**Rattus norvegicus Uqcrh Cytochrome b-c1 complex subunit 6, mitochondrial [Q5M9I5]**

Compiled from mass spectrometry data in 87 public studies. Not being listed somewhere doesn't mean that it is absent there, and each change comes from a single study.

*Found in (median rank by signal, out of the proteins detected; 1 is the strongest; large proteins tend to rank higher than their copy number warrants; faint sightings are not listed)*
  atrial cardiomyocytes [#84 of 4400 (1 study)]
  heart left ventricle [#140 of 3300 (5 studies, 97 to 700)]
  muscle [#99 of 1400 (1 study)]
  primary hepatocytes [#130 of 2200 (1 study)]
  spinal dorsal horn [#120 of 1700 (1 study)]
  left ventricle [#280 of 5400 (1 study)]
  kidney tubules [#340 of 5900 (1 study)]
  right ventricle [#300 of 3200 (2 studies, 240 to 360)]
  glomerulus [#430 of 6200 (1 study)]
  neocortex [#320 of 3300 (1 study)]
  heart ventricle [#280 of 2100 (1 study)]
  tibialis anterior muscle [#160 of 640 (1 study)]
  plantaris muscle [#220 of 1100 (1 study)]
  left atrium [#540 of 5600 (1 study)]
  skeletal muscle [#380 of 2600 (2 studies, 100 to 660)]
  right atrium [#580 of 5700 (1 study)]
  heart [#390 of 2100 (14 studies, middle half 190 to 610)]
  kidney [#540 of 4000 (6 studies, 170 to 2900)]
  cardiomyocytes [#530 of 3500 (4 studies, 340 to 2200)]
  cerebral cortex [#590 of 3900 (1 study)]
  liver [#590 of 3400 (11 studies, middle half 430 to 830)]
  brain [#600 of 3000 (8 studies, middle half 420 to 820)]
  hippocampus [#740 of 4200 (10 studies, middle half 390 to 1300)]
  spleen [#630 of 2600 (1 study)]
  testis [#810 of 3000 (4 studies, 370 to 1000)]
  colon [#630 of 1800 (1 study)]
  cardiac fibroblasts [#870 of 2800 (1 study)]
  submandibular gland [#1100 of 4700 (1 study)]
  visual cortex [#780 of 1900 (1 study)]
  spinal cord [#1400 of 5500 (4 studies, 380 to 1600)]
  bone marrow mesenchymal stromal cells [#1600 of 7300 (1 study)]
  nucleus accumbens [#1500 of 5900 (2 studies, 570 to 2400)]
  C6 cells [#700 of 1300 (1 study)]
  cerebellum molecular layer [#1500 of 5100 (1 study)]
  lung [#1500 of 5100 (3 studies, 1300 to 1900)]
  PC12 cells [#1300 of 3600 (1 study)]
  cortical neurons [#1500 of 4700 (1 study)]
  biotube graft [#900 of 1600 (1 study)]
  medial prefrontal cortex [#1500 of 4500 (1 study)]
  cerebellar white matter [#1600 of 4900 (1 study)]
  medial amygdala [#1700 of 4500 (1 study)]
  cardiomyocyte-neuron co-culture [#1400 of 2500 (1 study)]
  lateral septum [#1700 of 3800 (1 study)]
  INS-1E cells [#2900 of 10000 (1 study)]
  frontal cortex [#2500 of 5800 (2 studies, 500 to 4400)]
  astrocytes [#2000 of 3700 (1 study)]
  INS-1 cells [#2300 of 4600 (1 study)]
  neurointermediate lobe of pituitary [#3100 of 7400 (2 studies, 2600 to 3600)]
  primitive heart tube [#3800 of 7100 (1 study)]

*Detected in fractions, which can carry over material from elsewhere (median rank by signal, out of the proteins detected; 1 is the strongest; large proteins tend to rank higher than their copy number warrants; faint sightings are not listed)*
  INS-1E cells, nucleus [#590 of 9300 (1 study)]
  liver, microsomes [#670 of 5400 (1 study)]
  striatum, membranes [#660 of 2400 (1 study)]
  INS-1E cells, membranes [#2500 of 9300 (1 study)]

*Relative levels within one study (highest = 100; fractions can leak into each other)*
  left ventricle 100, right ventricle 56, left atrium 30, right atrium 28
  heart 100, skeletal muscle 40, liver 8, kidney 8, down to lung 1
  kidney 100, skeletal muscle 87, testis 61, lung 19
  kidney 100, brain 91, liver 56, testis 34
  fractions of INS-1E cells: nucleus 100, whole 8, membranes 6, cytoplasm 2

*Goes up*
  angiotumoroid (tumor cells plus microvascular fragments) vs tumor cell spheroid, in angiotumoroids of primary rat breast tumor cells co-cultured with adipose-derived microvascular fragments in low-attachment culture vs spheroids of primary rat breast tumor cells grown in low-attachment culture: 1.6× (n=4)
  3 days of differentiation vs undifferentiated myoblasts, in membrane-enriched fraction of rat L6 myoblast cell line differentiated into myotubes: 1.3× (n=3)

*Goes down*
  7-day myotubes vs undifferentiated myoblasts, in membrane-enriched fraction of rat L6 myoblast cell line differentiated into myotubes: 1.8× (n=3)

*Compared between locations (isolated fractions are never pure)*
  brain vs liver, in Rattus norvegicus: 1.6× higher (n=3)
  cardiac fibroblasts vs cardiomyocytes, in Rattus norvegicus: 4× lower (n=3)
  defect callus with scaffold vs contralateral bone, diabetic rats, 21 days, in femoral bone tissue of rats: 3× higher (n=4)
  cytoplasm vs total lysate, in Rattus norvegicus INS-1E cells: 6.5× lower (n=3)
  nucleus vs total lysate, in Rattus norvegicus INS-1E cells: 11× higher (n=3)
  kidney vs lung, in Rattus norvegicus: 10× higher (n=8, technical repeats)
  kidney vs liver, in Rattus norvegicus: 1.7× higher (n=3)
  left atrium vs left ventricle, in heart tissue of rats: 3.3× lower (n=3)
  lung vs kidney, in Rattus norvegicus: 5.7× lower (n=4)
  skeletal muscle vs liver, both fresh frozen, in Rattus norvegicus: 8.6× higher (n=4)
  right atrium vs right ventricle, in heart tissue of rats: 2× lower (n=3)
  skeletal muscle vs heart, in Rattus norvegicus: 2.1× lower (n=8, technical repeats)
  testis vs kidney, in Rattus norvegicus: 1.5× lower (n=4)
  testis vs liver, in Rattus norvegicus: 1.6× lower (n=3)